**Metabolites identified in leaves of adult melon (Cucumis melo) plants grown from untreated seeds**

Leaves were collected from adult melon plants grown from seeds that were not treated with bacteria. These plants are the controls in a study of how coating seeds with the biofilm-forming bacterium Bacillus subtilis affects plant growth and metabolism. Individual leaf sections were extracted in methanol and analysed by untargeted LC-MS/MS. Compounds were named by matching fragment spectra to reference libraries.

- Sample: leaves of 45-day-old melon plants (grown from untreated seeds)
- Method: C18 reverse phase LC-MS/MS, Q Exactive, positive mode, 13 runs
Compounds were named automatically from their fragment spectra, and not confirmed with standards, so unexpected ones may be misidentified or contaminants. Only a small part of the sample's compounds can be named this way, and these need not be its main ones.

- Loliolide | found in 13 of 13 runs
- Pantothenic acid | found in 13 of 13 runs
- Citric acid | found in 12 of 13 runs
- N-Acetylproline | found in 8 of 13 runs
- Sinapic acid | found in 5 of 13 runs
- Dihydroactinidiolide | found in 3 of 13 runs
- N6-Threonylcarbamoyladenosine | found in 3 of 13 runs
- Antheraxanthin | found in 2 of 13 runs

Several of the compounds come from carotenoids. Antheraxanthin is a xanthophyll-cycle pigment of chloroplasts, and loliolide and dihydroactinidiolide are known breakdown products of carotenoids. Names from library matching are putative, and the list covers only a small part of leaf metabolism. The runs are leaf sections taken from a small number of plants, so they are not independent plants.